## Abhd4 – (Lyso)-N-acylphosphatidylethanolamine lipase in Mus musculus

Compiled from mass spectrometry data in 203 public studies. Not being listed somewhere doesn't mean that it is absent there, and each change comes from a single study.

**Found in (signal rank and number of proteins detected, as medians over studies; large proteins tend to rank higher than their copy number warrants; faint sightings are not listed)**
spinal cord macrophages [no. 600 of 8400 (1 study)]
MIN6 cells [no. 680 of 8300 (1 study)]
Hepa 1-6 cells [no. 750 of 7800 (1 study)]
hippocampal slice culture [no. 440 of 1800 (1 study)]
adipose tissue [no. 1000 of 6500 (1 study)]
cortical astrocytes [no. 1500 of 6500 (1 study)]
astrocytes [no. 1600 of 6800 (2 studies, 1200 to 2000)]
hippocampal neurons [no. 1700 of 7300 (2 studies, 1500 to 1900)]
sciatic nerve [no. 1500 of 5500 (6 studies, 590 to 2500)]
cortex [no. 1800 of 6700 (1 study)]
midbrain [no. 1600 of 5100 (1 study)]
late 1-cell embryo [no. 1700 of 5200 (2 studies, 1500 to 1900)]
MII oocytes [no. 1800 of 5200 (2 studies, 1400 to 2100)]
suprachiasmatic nucleus [no. 1000 of 1500 (1 study)]
gonadal white adipocytes [no. 2300 of 7600 (1 study)]
cortical cultures [no. 1700 of 4200 (1 study)]
peripheral nerve [no. 1400 of 2900 (1 study)]
testis [no. 2000 of 5500 (8 studies, middle half 1800 to 2300)]
ovary [no. 2300 of 6900 (2 studies, 600 to 3900)]
late 2-cell embryo [no. 2000 of 5200 (2 studies, 1900 to 2100)]
lens fiber cells [no. 1400 of 2300 (1 study)]
lens [no. 1600 of 3100 (2 studies, 1400 to 1800)]
subcutaneous adipose tissue [no. 2700 of 8700 (1 study)]
visceral adipose tissue [no. 2700 of 8700 (1 study)]
intestine [no. 1600 of 2600 (1 study)]
spinal cord [no. 2300 of 5400 (2 studies, 2000 to 2700)]
corpus callosum [no. 2300 of 5100 (2 studies, 1800 to 2900)]
dentate gyrus granule cell layer [no. 2000 of 3700 (1 study)]
dorsal root ganglion [no. 2900 of 7900 (3 studies, 2800 to 3100)]
podocytes [no. 2800 of 7400 (1 study)]
hepatocytes [no. 2800 of 7100 (2 studies, 2800 to 2900)]
full-grown oocytes [no. 2300 of 4200 (1 study)]
nucleus accumbens [no. 2600 of 5400 (1 study)]
jejunum [no. 3200 of 7600 (2 studies, 1800 to 4500)]
kidney tubules [no. 2900 of 6100 (2 studies, 2500 to 3200)]
epididymal white adipose tissue [no. 3000 of 6700 (2 studies, 1800 to 4300)]
skin fibroblasts [no. 2700 of 5400 (1 study)]
hypothalamus [no. 3000 of 6300 (5 studies, 2300 to 3400)]
tenocytes [no. 3000 of 6200 (1 study)]
B16 cells [no. 2900 of 5600 (1 study)]
hepatoma cells [no. 3600 of 8600 (1 study)]
brown adipose tissue [no. 3000 of 6000 (5 studies, 2700 to 4100)]
forebrain [no. 3400 of 7600 (1 study)]
cerebral cortex [no. 3300 of 6900 (6 studies, 900 to 4300)]
spinal cord stem cell cultures [no. 2800 of 4900 (1 study)]
cortico-hippocampal neurons [no. 2500 of 3800 (1 study)]
C2C12 cells [no. 3400 of 7200 (1 study)]
hippocampus [no. 3300 of 6600 (14 studies, middle half 2500 to 3900)]
mini-oocytes [no. 3200 of 6000 (1 study)]
cortical cultures (Mus musculus with Human alphaherpesvirus 1) [no. 2700 of 4100 (1 study)]
cultured microglia [no. 3500 of 7000 (1 study)]
liver sinusoidal endothelial cells [no. 3500 of 6500 (1 study)]
neural stem cells [no. 2700 of 4000 (3 studies, 930 to 5500)]
kidney [no. 3500 of 6800 (9 studies, middle half 3300 to 5200)]
brain [no. 3600 of 6900 (17 studies, middle half 3200 to 4000)]
embryonic fibroblasts [no. 4000 of 8200 (5 studies, 1600 to 5400)]
small intestine [no. 3700 of 6900 (1 study)]
lung tumor [no. 3300 of 5500 (1 study)]
spinal cord neural stem cells [no. 3200 of 5400 (1 study)]
gonadal adipose tissue [no. 3500 of 6400 (1 study)]
MH22a cells [no. 3500 of 6300 (1 study)]
pericytes [no. 3200 of 5000 (1 study)]
glomeruli [no. 4400 of 9700 (1 study)]
subcutaneous white adipose tissue [no. 3700 of 6900 (2 studies, 2400 to 5100)]
cerebellum [no. 3700 of 6600 (5 studies, 3000 to 3900)]
microglia [no. 3600 of 6300 (7 studies, 510 to 5400)]
liver [no. 3600 of 6200 (27 studies, middle half 3100 to 3900)]
proximal colon [no. 3500 of 5900 (1 study)]
kidney glomerulus [no. 4300 of 8800 (1 study)]
prefrontal cortex [no. 3700 of 6300 (2 studies, 2800 to 4500)]
thalamus [no. 4300 of 8800 (1 study)]
striatum [no. 3800 of 6500 (5 studies, 1900 to 5600)]
dentate gyrus [no. 3200 of 4700 (1 study)]
LLC cells [no. 3500 of 5500 (1 study)]
small intestine epithelium [no. 3300 of 4900 (1 study)]
CD8+ T cells [no. 4200 of 7700 (1 study)]
peritoneal macrophages [no. 3900 of 6800 (1 study)]
primary neurons [no. 4600 of 9200 (1 study)]
bone marrow-derived macrophages [no. 3900 of 6400 (4 studies, 2900 to 4800)]
BV-2 cells [no. 4300 of 8100 (1 study)]
lung [no. 4300 of 7900 (7 studies, 3400 to 5300)]
ileum [no. 3800 of 6100 (1 study)]
gastruloids [no. 3700 of 5500 (1 study)]
glomerulus [no. 3900 of 6200 (2 studies, 3800 to 4000)]
lung fibroblasts [no. 4200 of 7100 (1 study)]
bEnd.3 cells [no. 3800 of 5600 (1 study)]
NSC-34 cells [no. 4000 of 6300 (1 study)]
brain endothelial cells [no. 4400 of 7200 (1 study)]
heart [no. 4300 of 6800 (2 studies, 4200 to 4400)]
retina [no. 4100 of 6000 (2 studies, 3000 to 5100)]
thoracic aorta [no. 4700 of 7900 (1 study)]
colon [no. 5000 of 8800 (3 studies, 4900 to 5100)]
distal colon [no. 4200 of 6000 (1 study)]
ML-1 cells [no. 4600 of 7000 (1 study)]
spleen [no. 5400 of 8400 (4 studies, 4400 to 5700)]

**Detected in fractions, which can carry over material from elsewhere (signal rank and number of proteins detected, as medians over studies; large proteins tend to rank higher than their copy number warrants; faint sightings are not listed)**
inferior colliculus, synaptosome-enriched P2 fraction [no. 550 of 4700 (1 study)]
hippocampus, cytosol [no. 1600 of 7800 (1 study)]
cerebral cortex, cytosol [no. 2100 of 8200 (1 study)]
bone marrow, membranes [no. 2300 of 8900 (1 study)]
cerebral cortex, synaptosomes [no. 2200 of 8100 (1 study)]

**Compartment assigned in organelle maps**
cytoplasm [liver]

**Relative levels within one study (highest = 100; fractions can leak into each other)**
late 1-cell embryo 100, MII oocytes 80, late 2-cell embryo 76, 4-cell embryo 55, down to morula 21
brain 100, liver 50, kidney 42
sciatic nerve 100, dorsal root ganglion 13, dorsal spinal cord 13, paw skin 5
fractions of 4T1 cells: blebbisomes 100, 2800 g pellet 68, large extracellular vesicles 37, small extracellular vesicles 19

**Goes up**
quizartinib (24 h) vs untreated, in mouse Ba/F3 cells expressing FLT3-ITD with the insertion in the juxtamembrane domain: 3.5x (n=4)
quizartinib (24 h) vs untreated, in mouse Ba/F3 cells expressing FLT3-ITD with the insertion in the tyrosine kinase domain: 2.5x (n=4)
midostaurin (100 nM, 24 h) vs untreated, in subcellular fractions of mouse Ba/F3 cells expressing FLT3-ITD in the juxtamembrane domain: 2.5x (n=3)
LPS plus dexamethasone vs LPS alone (24 h), in bone marrow-derived macrophages differentiated in vitro with M-CSF from C57BL/6J mice: 1.6x (n=4)
day 3 vs day 0 of reprogramming, CYLD-deficient, in mouse embryonic fibroblasts and early iPSC colonies during reprogramming with Yamanaka factors: 1.8x (n=3)
48 h vs 0 h, in mouse embryonic stem cell-derived gastruloids: quantified only in 48 h (n=3)
medium from Atg7 knockout adipocytes vs medium from wild type adipocytes, both on high-fat diet, in medium conditioned for 24 h by gonadal white adipose tissue adipocytes from high-fat-diet-fed mice: 2.8x (n=4)
sepsis-associated acute kidney injury vs sepsis without kidney injury, both 24 h after LPS, in kidney of adult male C57BL/6 mice: 1.9x (n=6)
ischemia-reperfusion injury vs sham, both on control diet, in kidney of male mice: 2x (n=3)
postnatal day 1 vs embryonic day 15.5, wild type, in whole lenses of postnatal day 1 C57BL/6J mice vs whole lenses of embryonic day 15.5 C57BL/6J mice: 1.3x (n=3)
CDAHFD vs regular chow, in liver of mice: 1.8x (n=6)
advanced NASH (fibrotic) vs normal, in liver of mice: 2.1x (n=8)
hepatocyte-specific Atg7 knockout vs control, in cytoplasmic fraction of livers from 3-month-old C57BL/6 mice: 6x
hepatocyte Atg7 knockout with p62 S351A vs control, in cytoplasmic fraction of livers from 3-month-old C57BL/6 mice: 5x
HCC recurrence vs no recurrence, in distant normal liver tissue of mice with hepatocellular carcinoma: 1.8x (n=7)
high-fat diet vs normal chow diet, in liver of mice: 1.9x (n=8)
tirapazamine-resistant subline (kept in 5 µM tirapazamine) vs parental line, in mouse MH22a hepatoma cells: 2.1x (n=3)
postnatal day 5 vs day 2, in oocytes isolated from mouse ovaries: 2.4x (n=6)
postnatal day 10 vs day 5, in oocytes isolated from mouse ovaries: 1.7x (n=6)
postnatal day 15 vs day 10, in oocytes isolated from mouse ovaries: 2.1x (n=6)
postnatal day 21 vs day 15, in oocytes isolated from mouse ovaries: 2x (n=6)
cerulein-induced acute pancreatitis vs sham, in pancreas of mice: 2.8x (n=6)
Psmb7 knockout vs ROSA control knockout, untreated, in RAW264.7-Dox-Cas9 mouse macrophage cells with Cas9 induced by doxycycline: 4x (n=3)
Psmb7 knockout vs ROSA control knockout, both stimulated with LPS, in RAW264.7-Dox-Cas9 mouse macrophage cells with Cas9 induced by doxycycline: 6.3x (n=3)
round spermatids vs late diplotene spermatocytes, in sorted male germ cells from mouse testis: quantified only in Round spermatids (n=3)
cold (5 °C) vs thermoneutral (30 °C), 3 weeks, in subcutaneous white adipose tissue of male C57BL/6J mice: 1.6x (n=5)
Mov10l1 conditional knockout vs littermate control, in testes of adult mice: 2.5x (n=5)
NHWD870 (4 mg/kg, 3 weeks) vs untreated, in testis of six-week-old male C57 mice: 1.3x (n=3)

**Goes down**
Compound 27 Elovl1 inhibitor (7 days) vs vehicle, in membrane fraction of bone marrow cells from INR leukemic mice co-cultured with bone marrow endothelial cells: 1.5x (n=3)
LPS (10 ng/ml, 24 h) vs untreated, in bone marrow-derived macrophages differentiated in vitro with M-CSF from C57BL/6J mice: 1.8x (n=4)
6-AN/Cys@ZIF-8 (24 h) vs untreated, in mouse Hepa1-6 hepatoma cells: 1.7x (n=4)
LPS (24 h) vs untreated, in wild type cells, in immortalized adult-derived mouse microglial (IMG) cells: 1.6x (n=3)
LPS (12 h) vs untreated, in immortalised bone marrow-derived macrophages (iBMDM) from mice, control sgRNA: 1.7x (n=4)
p62 T352A knock-in vs p62 wild type, both with hepatocyte Atg7 knockout, in cytoplasmic fraction of livers from 3-month-old C57BL/6 mice: 4.5x
4F mini-oocytes (day 21) vs in vivo fully grown oocytes, in oocyte-like cells (mini-oocytes) induced in culture from mouse embryonic stem cells vs fully grown oocytes collected from ovaries of mice: 1.6x (n=3)
morula vs 8-cell embryo, in mouse oocytes and preimplantation embryos: 2x (n=3)
Pkp2 conditional knockout vs control, in right ventricle of mice: 1.5x (n=5)
IRE1 knockout vs wild type, in murine T cells: 1.9x (n=3)

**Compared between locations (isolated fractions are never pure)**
kidney vs brain, in Mus musculus: 2.4x lower (n=2)
kidney vs liver, ZT7, in Mus musculus nuclear extract: 1.8x lower (n=3)
liver vs brain, in Mus musculus: 2x lower (n=2)